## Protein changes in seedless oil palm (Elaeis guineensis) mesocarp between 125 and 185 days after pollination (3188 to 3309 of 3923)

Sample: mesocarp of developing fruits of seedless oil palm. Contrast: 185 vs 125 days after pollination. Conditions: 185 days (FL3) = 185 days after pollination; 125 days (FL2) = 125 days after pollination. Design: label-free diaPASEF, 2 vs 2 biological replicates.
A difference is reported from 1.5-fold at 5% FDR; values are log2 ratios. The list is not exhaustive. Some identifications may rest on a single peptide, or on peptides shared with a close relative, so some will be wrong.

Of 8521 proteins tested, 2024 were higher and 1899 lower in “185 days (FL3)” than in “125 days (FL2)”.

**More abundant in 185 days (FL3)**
• ncbi_105050063 (XP_010928218.1 uncharacterized protein LOC105050063 isoform X1) [+0.8, 2/2 agree, q=0.01]
• ncbi_105036924 (XP_010910947.1 vacuolar protein-sorting-associated protein 33 homolog, partial) [+0.8, 2/2 agree, q=0.01]
• ncbi_105059321 (XP_010940880.1 RHOMBOID-like protein 2 isoform X1) [+0.8, 2/2 agree, q=0.02]
• ncbi_105050669 (XP_010929082.1 uncharacterized protein At1g32220, chloroplastic) [+0.8, 2/2 agree, q=0.006]
• ncbi_105043409 (XP_010919243.1 COP9 signalosome complex subunit 1) [+0.8, 2/2 agree, q=0.002]
• ncbi_105047065 (XP_010924156.1 uncharacterized protein LOC105047065) [+0.8, 2/2 agree, q=0.02]
• ncbi_105039462 (XP_010913917.1 uncharacterized protein LOC105039462 isoform X1) [+0.8, 2/2 agree, q=0.01]
• ncbi_105047443 (XP_010924668.1 40S ribosomal protein S24-1) [+0.8, 2/2 agree, q=0.002]
• ncbi_105060691 (XP_010942796.1 U-box domain-containing protein 4) [+0.8, 2/2 agree, q=0.01]
• ncbi_105060334 (XP_010942299.1 chaperone protein ClpD2, chloroplastic) [+0.8, 2/2 agree, q=0.004]
• ncbi_105052203 (XP_010931241.1 UPF0161 protein At3g09310 isoform X1) [+0.8, 2/2 agree, q=0.05]
• ncbi_105048019 (XP_010925503.1 ATP-dependent 6-phosphofructokinase 3 isoform X1) [+0.8, 2/2 agree, q=0.008]
• ncbi_105045516 (XP_010922129.1 aladin) [+0.8, 2/2 agree, q=0.04]
• ncbi_105056401 (XP_010936892.1 uncharacterized protein LOC105056401) [+0.8, 2/2 agree, q=0.01]
• ncbi_105041408 (XP_010916680.1 ATP-dependent 6-phosphofructokinase 5, chloroplastic) [+0.8, 2/2 agree, q=0.01]
• ncbi_105044066 (XP_010920160.1 acyl-CoA-binding domain-containing protein 5 isoform X1) [+0.8, 2/2 agree, q=0.004]
• ncbi_105048447 (XP_010926051.1 signal peptidase complex subunit 3A) [+0.8, 2/2 agree, q=0.007]
• ncbi_105061185 (XP_010943459.1 altered inheritance rate of mitochondria protein 25 isoform X1) [+0.8, 2/2 agree, q=0.007]
• ncbi_105043687 (XP_010919652.1 3-deoxy-manno-octulosonate cytidylyltransferase, mitochondrial isoform X1) [+0.8, 2/2 agree, q=0.003]
• ncbi_105054277 (XP_010934071.1 long chain base biosynthesis protein 1b) [+0.8, 2/2 agree, q=0.01]
• ncbi_105061388 (XP_010943714.1 flagellar radial spoke protein 5) [+0.8, 2/2 agree, q=0.003]
• ncbi_105047830 (XP_010925227.1 chaperone protein dnaJ 49) [+0.8, 2/2 agree, q=0.05]
• ncbi_105060637 (XP_010942728.1 ruBisCO large subunit-binding protein subunit beta, chloroplastic) [+0.8, 2/2 agree, q=0.002]
• ncbi_105051353 (XP_010930035.1 tryptamine 5-hydroxylase) [+0.8, 2/2 agree, q=0.02]
• ncbi_105043434 (XP_010919278.1 LOW QUALITY PROTEIN: methyltransferase-like protein 17, mitochondrial) [+0.8, 2/2 agree, q=0.009]
• ncbi_105035825 (XP_010909820.1 monosaccharide-sensing protein 2 isoform X1) [+0.8, 2/2 agree, q=0.002]
• ncbi_105044506 (XP_010920738.1 60S ribosomal protein L35) [+0.8, 2/2 agree, q=0.005]
• ncbi_105034773 (XP_010908349.1 mitochondrial Rho GTPase 1 isoform X1) [+0.8, 2/2 agree, q=0.01]
• ncbi_105034312 (XP_010907715.1 exocyst complex component SEC3A isoform X1) [+0.8, 2/2 agree, q=0.03]
• ncbi_105034452 (XP_010907933.1 translation initiation factor eIF-2B subunit gamma) [+0.8, 2/2 agree, q=0.005]
• ncbi_105035578 (XP_010909483.1 uncharacterized protein LOC105035578) [+0.8, 2/2 agree, q=0.004]
• ncbi_105054103 (XP_010933831.1 plant UBX domain-containing protein 10) [+0.8, 2/2 agree, q=0.004]
• ncbi_105061523 (XP_010943903.1 leucine carboxyl methyltransferase 1 homolog isoform X1) [+0.8, 2/2 agree, q=0.02]
• ncbi_105056006 (XP_010936369.1 nodulin-related protein 1) [+0.8, 2/2 agree, q=0.01]
• ncbi_105056261 (XP_010936698.1 serine/threonine-protein kinase TOR) [+0.8, 2/2 agree, q=0.01]
• ncbi_105032786 (XP_010905649.1 epimerase family protein SDR39U1 homolog, chloroplastic isoform X1) [+0.8, 2/2 agree, q=0.009]
• ncbi_105044501 (XP_010920729.1 protein SLOW GREEN 1, chloroplastic) [+0.8, 2/2 agree, q=0.0008]
• ncbi_105040320 (XP_010915108.1 uncharacterized protein LOC105040320 isoform X1) [+0.8, 2/2 agree, q=0.0008]
• ncbi_105047900 (XP_010925329.1 V-type proton ATPase subunit F) [+0.8, 2/2 agree, q=0.002]
• ncbi_105044512 (XP_010920746.1 myosin-11 isoform X1) [+0.8, 2/2 agree, q=0.01]
• ncbi_105050186 (XP_010928412.1 centromere/kinetochore protein zw10 homolog) [+0.8, 2/2 agree, q=0.01]
• ncbi_105053181 (XP_010932552.1 glutamine synthetase nodule isozyme) [+0.8, 2/2 agree, q=0.001]
• ncbi_105054528 (XP_010934364.1 RAB6A-GEF complex partner protein 1 isoform X1) [+0.8, 2/2 agree, q=0.05]
• ncbi_105054252 (XP_010934036.1 IAA-amino acid hydrolase ILR1-like 5 isoform X1) [+0.8, 2/2 agree, q=0.01]
• ncbi_105047773 (XP_010925148.1 GTP-binding nuclear protein Ran-A1) [+0.8, 2/2 agree, q=0.004]
• ncbi_105049775 (XP_010927821.1 60S ribosomal protein L3 isoform X1) [+0.8, 2/2 agree, q=0.001]
• ncbi_105043229 (XP_010919004.2 ras-related protein RABA1f) [+0.8, 2/2 agree, q=0.009]
• ncbi_105032968 (XP_010905878.1 uncharacterized protein LOC105032968 isoform X1) [+0.8, 2/2 agree, q=0.003]
• ncbi_105051856 (XP_010930795.1 protein disulfide isomerase-like 5-2) [+0.8, 2/2 agree, q=0.003]
• ncbi_105042474 (XP_010918007.1 DEAD-box ATP-dependent RNA helicase 38) [+0.8, 2/2 agree, q=0.004]
• ncbi_105049198 (XP_010927066.1 apoptosis-inducing factor homolog B) [+0.8, 2/2 agree, q=0.004]
• ncbi_105044982 (XP_010921408.1 uncharacterized protein LOC105044982) [+0.8, 2/2 agree, q=0.003]
• ncbi_105044297 (XP_029120120.1 uncharacterized protein LOC105044297 isoform X1) [+0.8, 2/2 agree, q=0.001]
• ncbi_105041232 (XP_010916406.1 mannose-6-phosphate isomerase 2) [+0.8, 2/2 agree, q=0.01]
• ncbi_12079473 (YP_006073112.1 ribulose bisophosphate carboxylase) [+0.8, 2/2 agree, q=0.0008]
• ncbi_105055553 (XP_010935687.1 purple acid phosphatase 23 isoform X1) [+0.8, 2/2 agree, q=0.008]
• ncbi_105050261 (XP_019707726.1 fimbrin-5 isoform X1) [+0.8, 2/2 agree, q=0.02]
• ncbi_105044225 (XP_010920353.1 UDP-glucose:glycoprotein glucosyltransferase) [+0.8, 2/2 agree, q=0.003]
• ncbi_105053567 (XP_010933082.1 SNF1-related protein kinase regulatory subunit beta-3) [+0.8, 2/2 agree, q=0.01]
• ncbi_109505094 (XP_019702611.1 mitochondrial import receptor subunit TOM6 homolog) [+0.8, 2/2 agree, q=0.01]
• ncbi_105042099 (XP_010917499.1 LOW QUALITY PROTEIN: uncharacterized protein LOC105042099) [+0.8, 2/2 agree, q=0.004]

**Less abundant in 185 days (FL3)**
• ncbi_105040742 (XP_019704804.1 ubiquitin-conjugating enzyme E2 10 isoform X1) [-0.8, 2/2 agree, q=0.04]
• ncbi_105052017 (XP_010931001.1 transcription factor VIP1) [-0.8, 2/2 agree, q=0.01]
• ncbi_105056818 (XP_010937446.1 50S ribosomal protein L29, chloroplastic) [-0.8, 2/2 agree, q=0.01]
• ncbi_105045427 (XP_010922005.1 54S ribosomal protein L37, mitochondrial) [-0.8, 2/2 agree, q=0.007]
• ncbi_105034076 (XP_010907402.1 plasmodesmata-located protein 6) [-0.8, 2/2 agree, q=0.01]
• ncbi_105055153 (XP_010935194.1 serine/threonine-protein kinase STY46 isoform X1) [-0.8, 2/2 agree, q=0.02]
• ncbi_105059788 (XP_019711226.1 delta-aminolevulinic acid dehydratase, chloroplastic isoform X1) [-0.8, 2/2 agree, q=0.004]
• ncbi_105056773 (XP_010937379.1 14-3-3-like protein B) [-0.8, 2/2 agree, q=0.0008]
• ncbi_105032101 (XP_010904753.1 acyl carrier protein 2, chloroplastic) [-0.8, 2/2 agree, q=0.004]
• ncbi_105047081 (XP_010924180.1 nuclear pore complex protein NUP88 isoform X1) [-0.8, 2/2 agree, q=0.02]
• ncbi_105050426 (XP_010928734.1 YTH domain-containing protein ECT4) [-0.8, 2/2 agree, q=0.01]
• ncbi_105061171 (XP_010943443.1 bZIP transcription factor 16 isoform X1) [-0.8, 2/2 agree, q=0.03]
• ncbi_105033505 (XP_010906640.1 TIP41-like protein isoform X1) [-0.8, 2/2 agree, q=0.002]
• ncbi_105054282 (XP_010934076.1 PGR5-like protein 1A, chloroplastic isoform X1) [-0.8, 2/2 agree, q=0.009]
• ncbi_105047157 (XP_010924265.1 50S ribosomal protein L12, chloroplastic-like) [-0.8, 2/2 agree, q=0.0008]
• ncbi_105053817 (XP_010933423.1 protein RDM16 isoform X1) [-0.7, 2/2 agree, q=0.01]
• ncbi_105035765 (XP_010909757.1 protein HIRA isoform X1) [-0.7, 2/2 agree, q=0.01]
• ncbi_105034855 (XP_010908473.1 thymidine kinase a) [-0.7, 2/2 agree, q=0.01]
• ncbi_105043617 (XP_010919522.1 NADH dehydrogenase [ubiquinone] 1 beta subcomplex subunit 8, mitochondrial) [-0.7, 2/2 agree, q=0.004]
• ncbi_105040556 (XP_029119053.1 LOW QUALITY PROTEIN: proton pump-interactor 1) [-0.7, 2/2 agree, q=0.02]
• ncbi_105036234 (XP_010910303.1 DNA repair RAD52-like protein 1, mitochondrial) [-0.7, 2/2 agree, q=0.006]
• ncbi_105050987 (XP_010929525.1 respiratory burst oxidase homolog protein B) [-0.7, 2/2 agree, q=0.01]
• ncbi_105057147 (XP_010937932.1 transcription initiation factor TFIID subunit 15b isoform X1) [-0.7, 2/2 agree, q=0.005]
• ncbi_105053351 (XP_010911769.1 40S ribosomal protein S18) [-0.7, 2/2 agree, q=0.0008]
• ncbi_105058068 (XP_010939149.1 biotin carboxyl carrier protein of acetyl-CoA carboxylase, chloroplastic isoform X1) [-0.7, 2/2 agree, q=0.001]
• ncbi_105033063 (XP_010906046.1 ATP-dependent zinc metalloprotease FTSH 5, mitochondrial isoform X1) [-0.7, 2/2 agree, q=0.01]
• ncbi_105047161 (XP_010924271.1 iron-sulfur cluster assembly protein 1) [-0.7, 2/2 agree, q=0.009]
• ncbi_105050642 (XP_010929040.1 heterogeneous nuclear ribonucleoprotein A1) [-0.7, 2/2 agree, q=0.001]
• ncbi_105032797 (XP_010905666.1 30S ribosomal protein S10, chloroplastic) [-0.7, 2/2 agree, q=0.04]
• ncbi_105033473 (XP_010906603.1 laccase-17) [-0.7, 2/2 agree, q=0.01]
• ncbi_105033300 (XP_029117111.1 soluble inorganic pyrophosphatase isoform X1) [-0.7, 2/2 agree, q=0.01]
• ncbi_105043953 (XP_010919987.1 probable inactive shikimate kinase like 2, chloroplastic) [-0.7, 2/2 agree, q=0.02]
• ncbi_105046420 (XP_010923301.1 uncharacterized protein LOC105046420) [-0.7, 2/2 agree, q=0.02]
• ncbi_105054868 (XP_010934798.1 cleavage and polyadenylation specificity factor subunit 2) [-0.7, 2/2 agree, q=0.01]
• ncbi_105034989 (XP_010908659.1 calcium-dependent protein kinase 11 isoform X1) [-0.7, 2/2 agree, q=0.04]
• ncbi_105050326 (XP_010928600.1 serine/arginine-rich splicing factor RSZ21A) [-0.7, 2/2 agree, q=0.02]
• ncbi_105041765 (XP_010917089.1 protein BOBBER 1) [-0.7, 2/2 agree, q=0.002]
• ncbi_105046447 (XP_010923339.2 uncharacterized protein LOC105046447) [-0.7, 2/2 agree, q=0.0009]
• ncbi_105050506 (XP_010928862.1 sm-like protein LSM7) [-0.7, 2/2 agree, q=0.01]
• ncbi_105056256 (XP_010936694.1 pentatricopeptide repeat-containing protein At3g06920) [-0.7, 2/2 agree, q=0.009]
• ncbi_105032976 (XP_010905885.1 uncharacterized protein LOC105032976) [-0.7, 2/2 agree, q=0.01]
• ncbi_105035520 (XP_029117803.1 NADPH-dependent aldehyde reductase-like protein, chloroplastic) [-0.7, 2/2 agree, q=0.003]
• ncbi_105048354 (XP_010925948.1 KH domain-containing protein HEN4) [-0.7, 2/2 agree, q=0.001]
• ncbi_105037249 (XP_010911241.1 LOW QUALITY PROTEIN: ubinuclein-1) [-0.7, 2/2 agree, q=0.04]
• ncbi_105042633 (XP_010918220.1 serine/threonine-protein kinase BSK1) [-0.7, 2/2 agree, q=0.01]
• ncbi_105032440 (XP_010905197.1 SNF1-related protein kinase regulatory subunit gamma-1) [-0.7, 2/2 agree, q=0.001]
• ncbi_105059294 (XP_010940846.1 polyadenylate-binding protein-interacting protein 11 isoform X1) [-0.7, 2/2 agree, q=0.03]
• ncbi_105040425 (XP_010915239.1 thioredoxin-like 2, chloroplastic) [-0.7, 2/2 agree, q=0.04]
• ncbi_105038400 (XP_029118392.1 cleavage stimulating factor 64 isoform X1) [-0.7, 2/2 agree, q=0.01]
• ncbi_105050745 (XP_010929181.1 enhancer of rudimentary homolog) [-0.7, 2/2 agree, q=0.02]
• ncbi_105042545 (XP_010918110.1 single-stranded DNA-binding protein, mitochondrial isoform X1) [-0.7, 2/2 agree, q=0.01]
• ncbi_105061573 (XP_010943971.1 protein FLX-like 1 isoform X1) [-0.7, 2/2 agree, q=0.006]
• ncbi_105053448 (XP_019708999.1 THO complex subunit 4D isoform X1) [-0.7, 2/2 agree, q=0.01]
• ncbi_105042956 (XP_010918635.1 pre-mRNA-processing protein 40A isoform X1) [-0.7, 2/2 agree, q=0.006]
• ncbi_105059098 (XP_010940606.1 phenolic glucoside malonyltransferase 1) [-0.7, 2/2 agree, q=0.001]
• ncbi_105054775 (XP_010934667.1 40S ribosomal protein S13) [-0.7, 2/2 agree, q=0.001]
• ncbi_105061350 (XP_010943670.1 UBP1-associated protein 2A) [-0.7, 2/2 agree, q=0.004]
• ncbi_105046296 (XP_010923154.1 proliferating cell nuclear antigen) [-0.7, 2/2 agree, q=0.002]
• ncbi_105039165 (XP_010913506.1 protein PLASTID REDOX INSENSITIVE 2, chloroplastic) [-0.7, 2/2 agree, q=0.008]
• ncbi_105032430 (XP_010905180.1 uncharacterized protein LOC105032430 isoform X1) [-0.7, 2/2 agree, q=0.04]
• ncbi_105046015 (XP_010922792.1 V-type proton ATPase subunit E) [-0.7, 2/2 agree, q=0.0009]